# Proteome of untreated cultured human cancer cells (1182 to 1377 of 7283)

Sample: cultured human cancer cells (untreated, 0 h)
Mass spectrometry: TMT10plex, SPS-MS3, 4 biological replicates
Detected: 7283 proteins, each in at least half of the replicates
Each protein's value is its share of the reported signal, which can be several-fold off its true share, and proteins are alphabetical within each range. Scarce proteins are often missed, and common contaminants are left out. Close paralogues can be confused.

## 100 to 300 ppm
ABHD12 (Lysophosphatidylserine lipase ABHD12) [Q8N2K0]
ABI2 (Abl interactor 2) [Q9NYB9]
ACOT1 (Acyl-coenzyme A thioesterase 1) [Q86TX2]
ACOT9 (Acyl-coenzyme A thioesterase 9, mitochondrial) [Q9Y305]
ACTA2/ACTG2 (Actin, aortic smooth muscle) [P62736]
ACTN3 (Alpha-actinin-3) [Q08043]
ADH5 (Alcohol dehydrogenase class-3) [P11766]
AGPS (Alkyldihydroxyacetonephosphate synthase, peroxisomal) [O00116]
AHSA1 (Activator of 90 kDa heat shock protein ATPase homolog 1) [O95433]
AIMP2 (Aminoacyl tRNA synthase complex-interacting multifunctional protein 2) [Q13155]
ANKRD17 (Ankyrin repeat domain-containing protein 17) [O75179]
ANXA7 (Annexin A7) [P20073]
AP2B1 (AP-2 complex subunit beta) [P63010]
AP2M1 (AP-2 complex subunit mu) [Q96CW1]
ARHGEF1 (Rho guanine nucleotide exchange factor 1) [Q92888]
ATP6V1A (V-type proton ATPase catalytic subunit A) [P38606]
ATP6V1E1 (V-type proton ATPase subunit E 1) [P36543]
ATXN2 (Ataxin 2) [A0A2R8YDM9]
BTAF1 (TATA-binding protein-associated factor 172) [O14981]
BTF3 (Transcription factor BTF3) [P20290]
C12orf57 (Protein C10) [Q99622]
CBX3 (Chromobox protein homolog 3) [Q13185]
CCDC137 (Coiled-coil domain-containing protein 137) [Q6PK04]
CCDC25 (Coiled-coil domain-containing protein 25) [Q86WR0]
CDK11B (Cyclin-dependent kinase 11B) [P21127]
CDO1 (Cysteine dioxygenase type 1) [Q16878]
CELF1 (CUGBP Elav-like family member 1) [Q92879]
CHD8 (Chromodomain-helicase-DNA-binding protein 8) [Q9HCK8]
CHMP4B (Charged multivesicular body protein 4b) [Q9H444]
CISD2 (CDGSH iron-sulfur domain-containing protein 2) [Q8N5K1]
CKMT1A (Creatine kinase U-type, mitochondrial) [P12532]
CLTA (Clathrin light chain A) [P09496]
CNPY3 (Protein canopy homolog 3) [Q9BT09]
COPS8 (COP9 signalosome complex subunit 8) [Q99627]
COX4I1 (Cytochrome c oxidase subunit 4 isoform 1, mitochondrial) [P13073]
COX6C (Cytochrome c oxidase subunit 6C) [P09669]
CROCC (Rootletin) [Q5TZA2]
CRYZ (Quinone oxidoreductase) [Q08257]
CTDP1 (RNA polymerase II subunit A C-terminal domain phosphatase) [Q9Y5B0]
DCPS (m7GpppX diphosphatase) [Q96C86]
DDX18 (ATP-dependent RNA helicase DDX18) [Q9NVP1]
DDX28 (Probable ATP-dependent RNA helicase DDX28) [Q9NUL7]
DDX39A (ATP-dependent RNA helicase DDX39A) [O00148]
DDX6 (Probable ATP-dependent RNA helicase DDX6) [P26196]
DIABLO (Diablo IAP-binding mitochondrial protein) [Q9NR28]
DMD (Dystrophin) [P11532]
DNAJA2 (DnaJ homolog subfamily A member 2) [O60884]
DNAJB11 (DnaJ homolog subfamily B member 11) [Q9UBS4]
DNAJC11 (DnaJ homolog subfamily C member 11) [Q9NVH1]
DNAJC2 (DnaJ homolog subfamily C member 2) [Q99543]
DRG1 (Developmentally-regulated GTP-binding protein 1) [Q9Y295]
EBNA1BP2 (Probable rRNA-processing protein EBP2) [Q99848]
EFHD2 (EF-hand domain-containing protein D2) [Q96C19]
EHMT1 (Histone-lysine N-methyltransferase EHMT1) [Q9H9B1]
EIF1 (Eukaryotic translation initiation factor 1) [P41567]
EIF3H (Eukaryotic translation initiation factor 3 subunit H) [O15372]
EIF5 (Eukaryotic translation initiation factor 5) [P55010]
ENAH (Protein enabled homolog) [Q8N8S7]
ENO3 (Beta-enolase) [P13929]
EP400 (E1A-binding protein p400) [Q96L91]
ERO1A (ERO1-like protein alpha) [Q96HE7]
EXOSC10 (Exosome complex component 10) [Q01780]
FABP5 (Fatty acid-binding protein 5) [Q01469]
GEMIN5 (Gem-associated protein 5) [Q8TEQ6]
GID8 (Glucose-induced degradation protein 8 homolog) [Q9NWU2]
GJA1 (Gap junction alpha-1 protein) [P17302]
GOLGA2 (Golgin subfamily A member 2) [Q08379]
GPHN (Gephyrin) [Q9NQX3]
GPSM1 (G-protein-signaling modulator 1) [Q86YR5]
GRSF1 (G-rich sequence factor 1) [Q12849]
GSN (Gelsolin) [P06396]
GTF2F2 (General transcription factor IIF subunit 2) [P13984]
HARS2 (Histidine--tRNA ligase, mitochondrial) [P49590]
HCCS (Holocytochrome c-type synthase) [P53701]
HDAC2 (Histone deacetylase 2) [Q92769]
HDGFL2 (Hepatoma-derived growth factor-related protein 2) [Q7Z4V5]
HGS (Hepatocyte growth factor-regulated tyrosine kinase substrate) [O14964]
HLTF (Helicase-like transcription factor) [Q14527]
IDH2 (Isocitrate dehydrogenase [NADP], mitochondrial) [P48735]
ITSN1 (Intersectin-1) [Q15811]
KIF14 (Kinesin-like protein KIF14) [Q15058]
KIFC1 (Kinesin-like protein KIFC1) [Q9BW19]
KPNA1 (Importin subunit alpha-5) [P52294]
LBR (Delta(14)-sterol reductase LBR) [Q14739]
LCMT1 (Leucine carboxyl methyltransferase 1) [Q9UIC8]
LYAR (Cell growth-regulating nucleolar protein) [Q9NX58]
MAD1L1 (Mitotic spindle assembly checkpoint protein MAD1) [Q9Y6D9]
MAEA (E3 ubiquitin-protein transferase MAEA) [Q7L5Y9]
MAP1A (Microtubule-associated protein 1A) [P78559]
MAP7D3 (MAP7 domain-containing protein 3) [Q8IWC1]
MAT2B (Methionine adenosyltransferase 2 subunit beta) [Q9NZL9]
MCMBP (Mini-chromosome maintenance complex-binding protein) [Q9BTE3]
MDN1 (Midasin) [Q9NU22]
MED1 (Mediator of RNA polymerase II transcription subunit 1) [Q15648]
MRPL11 (Large ribosomal subunit protein uL11m) [Q9Y3B7]
MRPL2 (Large ribosomal subunit protein uL2m) [Q5T653]
MRPL45 (Large ribosomal subunit protein mL45) [Q9BRJ2]
MTHFD2 (Bifunctional methylenetetrahydrofolate dehydrogenase/cyclohydrolase, mitochondrial) [P13995]
MTPN (Myotrophin) [P58546]
NCAPD2 (Condensin complex subunit 1) [Q15021]
NCKAP1 (Nck-associated protein 1) [Q9Y2A7]
NDUFA7 (NADH dehydrogenase [ubiquinone] 1 alpha subcomplex subunit 7) [O95182]
NEK9 (Serine/threonine-protein kinase Nek9) [Q8TD19]
NFKB1 (Nuclear factor NF-kappa-B p105 subunit) [P19838]
NKRF (NF-kappa-B-repressing factor) [O15226]
NMT1 (Glycylpeptide N-tetradecanoyltransferase 1) [P30419]
NNT (NAD(P) transhydrogenase, mitochondrial) [Q13423]
NOL7 (U3 small nucleolar RNA-associated protein NOL7) [Q9UMY1]
NOMO1 (BOS complex subunit NOMO1) [Q15155]
NUP155 (Nuclear pore complex protein Nup155) [O75694]
NUP188 (Nucleoporin NUP188) [Q5SRE5]
NUP205 (Nuclear pore complex protein Nup205) [Q92621]
PAK1 (Serine/threonine-protein kinase PAK 1) [Q13153]
PALS1 (Protein PALS1) [Q8N3R9]
PALS2 (Protein PALS2) [Q9NZW5]
PAPOLA (Poly(A) polymerase alpha) [P51003]
PDCD5 (Programmed cell death protein 5) [O14737]
PDLIM7 (PDZ and LIM domain protein 7) [Q9NR12]
PFDN6 (Prefoldin subunit 6) [O15212]
PHLDB1 (Pleckstrin homology-like domain family B member 1) [Q86UU1]
PITPNB (Phosphatidylinositol transfer protein beta isoform) [P48739]
PLOD1 (Procollagen-lysine,2-oxoglutarate 5-dioxygenase 1) [Q02809]
PLRG1 (Pleiotropic regulator 1) [O43660]
PMVK (Phosphomevalonate kinase) [Q15126]
POP1 (Ribonucleases P/MRP protein subunit POP1) [Q99575]
PPM1G (Protein phosphatase 1G) [O15355]
PPP1R8 (Nuclear inhibitor of protein phosphatase 1) [Q12972]
PPP4R3A (Serine/threonine-protein phosphatase 4 regulatory subunit 3A) [Q6IN85]
PRKAA1 (5'-AMP-activated protein kinase catalytic subunit alpha-1) [Q13131]
PSMA5 (Proteasome subunit alpha type-5) [P28066]
PSMD9 (26S proteasome non-ATPase regulatory subunit 9) [O00233]
PYCR3 (Pyrroline-5-carboxylate reductase 3) [Q53H96]
QPRT (Nicotinate-nucleotide pyrophosphorylase [carboxylating]) [Q15274]
RBBP4 (Histone-binding protein RBBP4) [Q09028]
REXO4 (RNA exonuclease 4) [Q9GZR2]
RFC4 (Replication factor C subunit 4) [P35249]
RIOX1 (Ribosomal oxygenase 1) [Q9H6W3]
RPA1 (Replication protein A 70 kDa DNA-binding subunit) [P27694]
RPRD1A (Regulation of nuclear pre-mRNA domain-containing protein 1A) [Q96P16]
RPRD2 (Regulation of nuclear pre-mRNA domain-containing protein 2) [Q5VT52]
RTKN (Rhotekin) [Q9BST9]
S100A11 (Protein S100-A11) [P31949]
SACM1L (Phosphatidylinositol-3-phosphatase SAC1) [Q9NTJ5]
SAMHD1 (Deoxynucleoside triphosphate triphosphohydrolase SAMHD1) [Q9Y3Z3]
SARS1 (Serine--tRNA ligase, cytoplasmic) [P49591]
SCCPDH (Saccharopine dehydrogenase-like oxidoreductase) [Q8NBX0]
SCO1 (Protein SCO1 homolog, mitochondrial) [O75880]
SCRIB (Protein scribble homolog) [A0A0G2JPP5]
SF3B5 (Splicing factor 3B subunit 5) [Q9BWJ5]
SFXN1 (Sideroflexin-1) [Q9H9B4]
SH3PXD2B (SH3 and PX domain-containing protein 2B) [A1X283]
SMARCA1 (SWI/SNF-related matrix-associated actin-dependent regulator of chromatin subfamily A member 1) [P28370]
SMARCC1 (SWI/SNF complex subunit SMARCC1) [Q92922]
SNX12 (Sorting nexin-12) [Q9UMY4]
SNX27 (Sorting nexin-27) [Q96L92]
SNX6 (Sorting nexin-6) [Q9UNH7]
SRRM1 (Serine/arginine repetitive matrix protein 1) [Q8IYB3]
SRSF3 (Serine/arginine-rich splicing factor 3) [P84103]
STT3B (Dolichyl-diphosphooligosaccharide--protein glycosyltransferase subunit STT3B) [Q8TCJ2]
SUGT1 (Protein SGT1 homolog) [Q9Y2Z0]
TACC3 (Transforming acidic coiled-coil-containing protein 3) [Q9Y6A5]
TBCE (Tubulin-specific chaperone E) [Q15813]
TBL3 (Transducin beta-like protein 3) [Q12788]
TCF20 (Transcription factor 20) [Q9UGU0]
TIPRL (TIP41-like protein) [O75663]
TMED4 (Transmembrane emp24 domain-containing protein 4) [Q7Z7H5]
TNPO1 (Transportin-1) [Q92973]
TRMT1 (tRNA (guanine(26)-N(2))-dimethyltransferase) [Q9NXH9]
TRUB1 (Pseudouridylate synthase TRUB1) [Q8WWH5]
TXNDC9 (Thioredoxin domain-containing protein 9) [O14530]
UAP1 (UDP-N-acetylhexosamine pyrophosphorylase) [Q16222]
UBE2Q1 (Ubiquitin-conjugating enzyme E2 Q1) [Q7Z7E8]
UBFD1 (Ubiquitin domain-containing protein UBFD1) [O14562]
USP10 (Ubiquitin carboxyl-terminal hydrolase 10) [Q14694]
USP39 (Ubiquitin carboxyl-terminal hydrolase 39) [Q53GS9]
UTP20 (Small subunit processome component 20 homolog) [O75691]
UTP25 (U3 small nucleolar RNA-associated protein 25 homolog) [Q68CQ4]
VAPA (Vesicle-associated membrane protein-associated protein A) [Q9P0L0]
VPS29 (Vacuolar protein sorting-associated protein 29) [Q9UBQ0]
VRK1 (Serine/threonine-protein kinase VRK1) [Q99986]
VWA8 (von Willebrand factor A domain-containing protein 8) [A3KMH1]
WDR12 (Ribosome biogenesis protein WDR12) [Q9GZL7]
WDR18 (WD repeat-containing protein 18) [Q9BV38]
WDR33 (pre-mRNA 3' end processing protein WDR33) [Q9C0J8]
WDR36 (WD repeat-containing protein 36) [Q8NI36]
WNK1 (Serine/threonine-protein kinase WNK1) [Q9H4A3]
XPO1 (Exportin-1) [O14980]
YWHAH (14-3-3 protein eta) [Q04917]
YY1 (Transcriptional repressor protein YY1) [P25490]
ZC3H18 (Zinc finger CCCH domain-containing protein 18) [Q86VM9]
ZFHX3 (Zinc finger homeobox protein 3) [Q15911]
ZMYM2 (Zinc finger MYM-type protein 2) [Q9UBW7]
ZNF318 (Zinc finger protein 318) [Q5VUA4]
ZNF629 (Zinc finger protein 629) [Q9UEG4]
ZNF787 (Zinc finger protein 787) [Q6DD87]
ZRANB2 (Zinc finger Ran-binding domain-containing protein 2) [O95218]